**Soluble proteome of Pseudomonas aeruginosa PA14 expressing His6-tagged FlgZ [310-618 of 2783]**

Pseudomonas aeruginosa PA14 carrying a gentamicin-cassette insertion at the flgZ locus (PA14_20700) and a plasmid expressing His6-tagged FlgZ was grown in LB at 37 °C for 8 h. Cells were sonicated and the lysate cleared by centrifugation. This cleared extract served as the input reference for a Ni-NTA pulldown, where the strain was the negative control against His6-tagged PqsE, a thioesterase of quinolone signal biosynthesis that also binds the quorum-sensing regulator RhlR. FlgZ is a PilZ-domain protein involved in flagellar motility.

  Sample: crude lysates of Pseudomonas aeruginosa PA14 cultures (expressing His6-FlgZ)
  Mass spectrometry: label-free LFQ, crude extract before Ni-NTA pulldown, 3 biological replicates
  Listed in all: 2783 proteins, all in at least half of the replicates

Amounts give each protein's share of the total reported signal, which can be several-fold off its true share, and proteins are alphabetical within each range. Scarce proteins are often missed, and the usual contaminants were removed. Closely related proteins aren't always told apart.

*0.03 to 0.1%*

| gene or accession | accession | name |
| --- | --- | --- |
| ackA | Q02HZ4 | Acetate kinase |
| amiE | Q02QK0 | Aliphatic amidase |
| argG | Q02QZ6 | Argininosuccinate synthase |
| astB | Q02I59 | N-succinylarginine dihydrolase |
| cheZ | Q02JU1 | Protein phosphatase CheZ |
| coq7 | Q02TB1 | 3-demethoxyubiquinol 3-hydroxylase |
| csy1 | Q02ML9 | CRISPR-associated protein Csy1 |
| cysS | Q02KT6 | Cysteine--tRNA ligase |
| dapF | Q02E84 | Diaminopimelate epimerase |
| dcd | Q02QW9 | dCTP deaminase |
| der | Q02RV3 | GTPase Der |
| dnaA | Q02V80 | Chromosomal replication initiator protein DnaA |
| dppA3 | A0A0H2ZGN2 | Di/tripeptide-binding protein 3 |
| dsbA | Q02DM0 | Thiol:disulfide interchange protein DsbA |
| fadA | Q02PH7 | 3-ketoacyl-CoA thiolase |
| fbp | Q02EQ6 | Fructose-1,6-bisphosphatase class 1 |
| fmt | Q02V63 | Methionyl-tRNA formyltransferase |
| folD | Q02KT7 | Bifunctional protein FolD |
| gatB | Q02GV7 | Aspartyl/glutamyl-tRNA(Asn/Gln) amidotransferase subunit B |
| glmM | Q02FS3 | Phosphoglucosamine mutase |
| glmU | Q02DF6 | Bifunctional protein GlmU |
| gltX | Q02PU7 | Glutamate--tRNA ligase |
| gmhA | Q02H15 | Phosphoheptose isomerase |
| gpmI | Q02EN5 | 2,3-bisphosphoglycerate-independent phosphoglycerate mutase |
| hemF | Q02V57 | Oxygen-dependent coproporphyrinogen-III oxidase |
| hisA | Q02EM5 | 1-(5-phosphoribosyl)-5-[(5-phosphoribosylamino)methylideneamino] imidazole-4-carboxamide isomerase |
| hisB | Q02EM2 | Imidazoleglycerol-phosphate dehydratase |
| hisG | Q02GZ2 | ATP phosphoribosyltransferase |
| hisS | Q02RV6 | Histidine--tRNA ligase |
| hisZ | Q02F79 | ATP phosphoribosyltransferase regulatory subunit |
| hmgA | Q02LF6 | Homogentisate 1,2-dioxygenase |
| hutU | Q02ER6 | Urocanate hydratase |
| ilvD | Q02U62 | Dihydroxy-acid dehydratase |
| ispG | Q02RV7 | 4-hydroxy-3-methylbut-2-en-1-yl diphosphate synthase (flavodoxin) |
| lpxA | Q02RB6 | Acyl-[acyl-carrier-protein]--UDP-N-acetylglucosamine O-acyltransferase |
| maeA | Q02QW0 | NAD-dependent malic enzyme |
| mtnD | Q02KH4 | Acireductone dioxygenase |
| murA | Q02GZ1 | UDP-N-acetylglucosamine 1-carboxyvinyltransferase |
| nfuA | Q02KZ2 | Fe/S biogenesis protein NfuA |
| nuoB | Q02ND0 | NADH-quinone oxidoreductase subunit B |
| nuoC | Q02ND1 | NADH-quinone oxidoreductase subunit C/D |
| PA14_00250 | PA14_00250 |  |
| PA14_01100 | PA14_01100 |  |
| PA14_01240 | PA14_01240 | Carbonic anhydrase |
| PA14_01600 | PA14_01600 |  |
| PA14_01760 | PA14_01760 |  |
| PA14_03350 | PA14_03350 | Uncharacterized protein |
| PA14_03360 | PA14_03360 | DUF3944 domain-containing protein |
| PA14_04150 | PA14_04150 |  |
| PA14_04410 | PA14_04410 |  |
| PA14_04900 | PA14_04900 |  |
| PA14_05820 | PA14_05820 | Putative acyl-CoA transferase |
| PA14_06150 | PA14_06150 | PPM-type phosphatase domain-containing protein |
| PA14_06270 | PA14_06270 |  |
| PA14_06600 | PA14_06600 | 3-methylmercaptopropionyl-CoA dehydrogenase |
| PA14_06990 | PA14_06990 | Putative exported protein |
| PA14_07260 | PA14_07260 | Methyltransferase type 11 domain-containing protein |
| PA14_07650 | PA14_07650 |  |
| PA14_07660 | Q02TH6 | UPF0229 protein PA14_07660 |
| PA14_07760 | PA14_07760 |  |
| PA14_07910 | PA14_07910 |  |
| PA14_09180 | PA14_09180 |  |
| PA14_09490 | PA14_09490 |  |
| PA14_09610 | PA14_09610 | Metallo-beta-lactamase domain-containing protein |
| PA14_10530 | PA14_10530 | Putative transcriptional regulator, GntR family |
| PA14_10550 | PA14_10550 |  |
| PA14_11270 | PA14_11270 |  |
| PA14_11340 | PA14_11340 |  |
| PA14_11890 | PA14_11890 | Oxidoreductase |
| PA14_12210 | PA14_12210 |  |
| PA14_13140 | PA14_13140 | DUF1329 domain-containing protein |
| PA14_14080 | PA14_14080 |  |
| PA14_14270 | PA14_14270 | Putative hydrolase, isochorismatase family |
| PA14_15030 | PA14_15030 |  |
| PA14_15580 | PA14_15580 | site-specific DNA-methyltransferase (adenine-specific) |
| PA14_16090 | PA14_16090 |  |
| PA14_17400 | PA14_17400 |  |
| PA14_17410 | PA14_17410 | S-formylglutathione hydrolase |
| PA14_19360 | PA14_19360 | Putative acetyltransferase, GNAT family |
| PA14_19370 | PA14_19370 |  |
| PA14_19410 | PA14_19410 | Polyphosphate kinase-2-related domain-containing protein |
| PA14_20760 | PA14_20760 |  |
| PA14_21220 | PA14_21220 | UspA domain-containing protein |
| PA14_21370 | PA14_21370 |  |
| PA14_21540 | PA14_21540 |  |
| PA14_21890 | PA14_21890 |  |
| PA14_22470 | PA14_22470 | Putative transcriptional regulator, LysR family |
| PA14_22980 | PA14_22980 |  |
| PA14_23070 | PA14_23070 |  |
| PA14_23090 | PA14_23090 |  |
| PA14_23200 | PA14_23200 |  |
| PA14_23210 | PA14_23210 | N-acetylmuramic acid 6-phosphate phosphatase |
| PA14_23310 | PA14_23310 |  |
| PA14_23800 | PA14_23800 |  |
| PA14_23920 | PA14_23920 |  |
| PA14_23930 | PA14_23930 |  |
| PA14_25230 | PA14_25230 |  |
| PA14_25400 | PA14_25400 |  |
| PA14_25690 | PA14_25690 |  |
| PA14_25800 | PA14_25800 | Putative transcriptional regulator, TetR family |
| PA14_28340 | PA14_28340 | Putative peroxidase |
| PA14_29020 | PA14_29020 |  |
| PA14_29230 | PA14_29230 | Putative hydrolase |
| PA14_30110 | PA14_30110 |  |
| PA14_31540 | PA14_31540 |  |
| PA14_31650 | PA14_31650 |  |
| PA14_32420 | PA14_32420 | Putative Zn-dependent oxidoreductase |
| PA14_34490 | PA14_34490 | Putative acyl-CoA dehydrogenase |
| PA14_34600 | PA14_34600 |  |
| PA14_35520 | PA14_35520 |  |
| PA14_36730 | PA14_36730 | maltose alpha-D-glucosyltransferase |
| PA14_38330 | PA14_38330 |  |
| PA14_38460 | PA14_38460 |  |
| PA14_38530 | PA14_38530 |  |
| PA14_38550 | PA14_38550 |  |
| PA14_40980 | PA14_40980 | Putative Enoyl-CoA hydratase |
| PA14_41170 | PA14_41170 |  |
| PA14_41190 | PA14_41190 |  |
| PA14_41870 | PA14_41870 |  |
| PA14_41900 | PA14_41900 |  |
| PA14_41920 | PA14_41920 |  |
| PA14_41950 | PA14_41950 | Putative enoyl-CoA hydratase/isomerase |
| PA14_42010 | PA14_42010 | Putative glutamine amidotransferase |
| PA14_42690 | PA14_42690 |  |
| PA14_42820 | PA14_42820 | Putative hydrolase, isochorismatase family |
| PA14_43530 | PA14_43530 | Putative glutathione S-transferase |
| PA14_44360 | PA14_44360 |  |
| PA14_44780 | PA14_44780 | Putative transcriptional regulator |
| PA14_45580 | PA14_45580 |  |
| PA14_45590 | PA14_45590 |  |
| PA14_45630 | PA14_45630 |  |
| PA14_45640 | PA14_45640 |  |
| PA14_45960 | PA14_45960 |  |
| PA14_47500 | PA14_47500 |  |
| PA14_48590 | PA14_48590 | Methyltransferase domain-containing protein |
| PA14_49180 | PA14_49180 |  |
| PA14_49800 | PA14_49800 |  |
| PA14_50220 | PA14_50220 |  |
| PA14_50520 | PA14_50520 |  |
| PA14_50570 | PA14_50570 | Tetratricopeptide repeat protein |
| PA14_50970 | PA14_50970 |  |
| PA14_51380 | PA14_51380 |  |
| PA14_51720 | PA14_51720 |  |
| PA14_52060 | PA14_52060 | Dehydrogenase |
| PA14_52580 | PA14_52580 |  |
| PA14_52690 | PA14_52690 |  |
| PA14_53820 | PA14_53820 | N-acetylmuramoyl-L-alanine amidase |
| PA14_54410 | PA14_54410 |  |
| PA14_54660 | PA14_54660 | 3-hydroxyisobutyryl-CoA hydrolase |
| PA14_55810 | PA14_55810 | Putative two-component response regulator |
| PA14_56000 | PA14_56000 |  |
| PA14_56300 | PA14_56300 |  |
| PA14_56370 | PA14_56370 | Putative amidase/protease |
| PA14_56830 | PA14_56830 |  |
| PA14_57290 | PA14_57290 |  |
| PA14_57320 | PA14_57320 |  |
| PA14_57370 | PA14_57370 |  |
| PA14_57390 | PA14_57390 |  |
| PA14_57410 | PA14_57410 |  |
| PA14_57540 | PA14_57540 | Putative cytochrome c1 |
| PA14_57600 | PA14_57600 | Protein tas |
| PA14_57670 | PA14_57670 |  |
| PA14_57710 | PA14_57710 |  |
| PA14_57890 | PA14_57890 |  |
| PA14_57970 | Q02GX6 | Nucleotide-binding protein PA14_57970 |
| PA14_58050 | PA14_58050 |  |
| PA14_58630 | PA14_58630 |  |
| PA14_58700 | PA14_58700 |  |
| PA14_60470 | PA14_60470 |  |
| PA14_60700 | PA14_60700 |  |
| PA14_60890 | PA14_60890 |  |
| PA14_61400 | PA14_61400 |  |
| PA14_61820 | PA14_61820 |  |
| PA14_61990 | PA14_61990 | Chromosome partitioning protein ParA |
| PA14_62160 | PA14_62160 |  |
| PA14_62400 | PA14_62400 |  |
| PA14_62930 | PA14_62930 |  |
| PA14_64840 | PA14_64840 | Putative oxidoreductase |
| PA14_65270 | PA14_65270 |  |
| PA14_67050 | PA14_67050 | Putative amino acid ABC transporter, periplasmic amino acid-binding protein |
| PA14_67110 | PA14_67110 |  |
| PA14_67500 | PA14_67500 |  |
| PA14_67540 | PA14_67540 | Methyltransferase domain-containing protein |
| PA14_67920 | PA14_67920 |  |
| PA14_68850 | PA14_68850 |  |
| PA14_69000 | PA14_69000 |  |
| PA14_69260 | PA14_69260 |  |
| PA14_69670 | PA14_69670 |  |
| PA14_69990 | PA14_69990 |  |
| PA14_70040 | PA14_70040 |  |
| PA14_70390 | PA14_70390 |  |
| PA14_70430 | PA14_70430 |  |
| PA14_70560 | PA14_70560 | Putative transcriptional regulator, LysR family |
| PA14_70790 | PA14_70790 | Putative two-component response regulator |
| PA14_71440 | PA14_71440 |  |
| PA14_71720 | PA14_71720 |  |
| PA14_72520 | PA14_72520 | ribonucleoside-diphosphate reductase |
| PA14_72660 | PA14_72660 | Putative amidase |
| PA14_72840 | PA14_72840 | Putative short chain dehydrogenase |
| panB2 | Q02FU3 | 3-methyl-2-oxobutanoate hydroxymethyltransferase 2 |
| panC | Q02FU2 | Pantothenate synthetase |
| pchE | A0A0H2ZGB9 | Pyochelin synthetase PchE |
| pdxH | Q02IL5 | Pyridoxine/pyridoxamine 5'-phosphate oxidase |
| pdxJ | Q02HS5 | Pyridoxine 5'-phosphate synthase |
| pgi | Q02FU0 | Glucose-6-phosphate isomerase |
| pheS | Q02NN7 | Phenylalanine--tRNA ligase alpha subunit |
| pqsH | Q02N79 | 2-heptyl-3-hydroxy-4(1H)-quinolone synthase |
| purH | Q02FG6 | Bifunctional purine biosynthesis protein PurH |
| purT | Q02RM4 | Formate-dependent phosphoribosylglycinamide formyltransferase |
| recA | Q02R89 | Protein RecA |
| rsmH | Q02H20 | Ribosomal RNA small subunit methyltransferase H |
| serC | Q02PX3 | Phosphoserine aminotransferase |
| serS | Q02NA4 | Serine--tRNA ligase |
| spuD | Q02UB7 | Putrescine-binding periplasmic protein SpuD |
| thiG | Q02U32 | Thiazole synthase |
| tpiA | Q02FS4 | Triosephosphate isomerase |
| ubiG | Q02PX7 | Ubiquinone biosynthesis O-methyltransferase |
| upp | Q02G28 | Uracil phosphoribosyltransferase |

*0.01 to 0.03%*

| gene or accession | protein id | protein name |
| --- | --- | --- |
| astE | Q02I61 | Succinylglutamate desuccinylase |
| atpB | Q02DE8 | ATP synthase subunit a |
| atpH | Q02DF1 | ATP synthase subunit delta |
| cmk | Q02PW9 | Cytidylate kinase |
| csy2 | Q02MM0 | CRISPR-associated protein Csy2 |
| dnaJ | Q02FR2 | Chaperone protein DnaJ |
| era | Q02HS3 | GTPase Era |
| glyQ | Q02V72 | Glycine--tRNA ligase alpha subunit |
| hchA | Q02IV5 | Protein/nucleic acid deglycase HchA |
| hldE | Q02F21 | Bifunctional protein HldE |
| kdsB | Q02PE2 | 3-deoxy-manno-octulosonate cytidylyltransferase |
| lptD | Q02TG8 | LPS-assembly protein LptD |
| mnmG | Q02DE3 | tRNA uridine 5-carboxymethylaminomethyl modification enzyme MnmG |
| mtnC | Q02KH5 | Enolase-phosphatase E1 |
| murC | Q02H29 | UDP-N-acetylmuramate--L-alanine ligase |
| mutL | Q02F72 | DNA mismatch repair protein MutL |
| nuoI | Q02ND6 | NADH-quinone oxidoreductase subunit I |
| PA14_00640 | PA14_00640 |  |
| PA14_02250 | PA14_02250 |  |
| PA14_02910 | PA14_02910 | Putative transcriptional regulator, IclR family |
| PA14_04140 | PA14_04140 | D-2-hydroxyglutarate dehydrogenase |
| PA14_05050 | PA14_05050 | dITP/XTP pyrophosphatase |
| PA14_05150 | PA14_05150 |  |
| PA14_06770 | PA14_06770 |  |
| PA14_08560 | PA14_08560 |  |
| PA14_09440 | PA14_09440 |  |
| PA14_09660 | PA14_09660 | Putative AMP-binding enzyme |
| PA14_10040 | PA14_10040 | Amidase family protein |
| PA14_11130 | PA14_11130 | Putative short chain dehydrogenase |
| PA14_13190 | PA14_13190 | PIN domain-containing protein |
| PA14_14390 | PA14_14390 | Putative ABC-type transport protein, periplasmic c |
| PA14_14850 | PA14_14850 |  |
| PA14_15070 | PA14_15070 |  |
| PA14_15610 | PA14_15610 | Protein CR006 P-loop domain-containing protein |
| PA14_16070 | PA14_16070 |  |
| PA14_16740 | PA14_16740 | Putative carboxyvinyl-carboxyphosphonate phosphorylmutase |
| PA14_17260 | PA14_17260 |  |
| PA14_17480 | PA14_17480 |  |
| PA14_17550 | PA14_17550 | AMP nucleosidase |
| PA14_17670 | PA14_17670 | Putative DNA-binding response regulator, LuxR family |
| PA14_17960 | PA14_17960 |  |
| PA14_18260 | PA14_18260 |  |
| PA14_18590 | Q02R10 | UPF0246 protein PA14_18590 |
| PA14_22710 | PA14_22710 |  |
| PA14_23280 | PA14_23280 |  |
| PA14_23510 | PA14_23510 |  |
| PA14_23650 | PA14_23650 |  |
| PA14_25210 | PA14_25210 | Probable S-methyl-5'-thioinosine phosphorylase |
| PA14_26350 | PA14_26350 | Putative metallo-beta-lactamase family protein |
| PA14_32950 | PA14_32950 | Amidohydrolase 3 domain-containing protein |
| PA14_36605 | PA14_36605 | Probable glycosyl hydrolase |
| PA14_36710 | PA14_36710 |  |
| PA14_36840 | PA14_36840 |  |
| PA14_37210 | Q02LQ6 | Putative hydro-lyase PA14_37210 |
| PA14_38490 | PA14_38490 |  |
| PA14_39280 | PA14_39280 |  |
| PA14_39610 | PA14_39610 | YcaO domain-containing protein |
| PA14_40200 | PA14_40200 | Putative exported oxidoreductase |
| PA14_42440 | PA14_42440 |  |
| PA14_42470 | PA14_42470 |  |
| PA14_47090 | PA14_47090 | Serine protease |
| PA14_47880 | PA14_47880 | Putative transcriptional regulator |
| PA14_49470 | PA14_49470 |  |
| PA14_53230 | PA14_53230 | Probable oxidoreductase |
| PA14_54630 | PA14_54630 | Cyclohexane-1-carbonyl-CoA dehydrogenase |
| PA14_57040 | PA14_57040 | Heme iron utilization protein |
| PA14_57780 | PA14_57780 |  |
| PA14_57840 | PA14_57840 |  |
| PA14_61460 | PA14_61460 |  |
| PA14_61860 | PA14_61860 |  |
| PA14_62540 | PA14_62540 |  |
| PA14_62850 | PA14_62850 |  |
| PA14_63270 | PA14_63270 | Putative short-chain dehydrogenase |
| PA14_65280 | PA14_65280 |  |
| PA14_65540 | PA14_65540 |  |
| PA14_65660 | PA14_65660 |  |
| PA14_66840 | PA14_66840 |  |
| PA14_68380 | PA14_68380 |  |
| PA14_69220 | PA14_69220 |  |
| PA14_70470 | PA14_70470 |  |
| PA14_71570 | PA14_71570 | Putative glucose-6-phosphate 1-epimerase |
| PA14_71870 | PA14_71870 |  |
| pchF | A0A0H2ZGJ4 | Pyochelin synthetase PchF |
| proA | Q02SH4 | Gamma-glutamyl phosphate reductase |
| pth | Q02G02 | Peptidyl-tRNA hydrolase |
| purM | Q02IA6 | Phosphoribosylformylglycinamidine cyclo-ligase |
| rdgC | Q02Q95 | Recombination-associated protein RdgC |
| rnc | Q02HS2 | Ribonuclease 3 |
| rph | Q02E28 | Ribonuclease PH |
| rsmG | Q02DE4 | Ribosomal RNA small subunit methyltransferase G |
| ung | Q02HQ1 | Uracil-DNA glycosylase |